== Equus caballus STK3 – Serine/threonine-protein kinase 3 ==

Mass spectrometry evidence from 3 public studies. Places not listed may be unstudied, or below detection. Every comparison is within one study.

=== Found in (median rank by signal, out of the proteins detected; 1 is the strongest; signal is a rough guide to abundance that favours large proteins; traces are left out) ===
• articular cartilage: no. 1800 of 3000 (1 study)
• superficial digital flexor tendon: no. 3000 of 4600 (1 study)
• right atrium: no. 3300 of 4800 (1 study)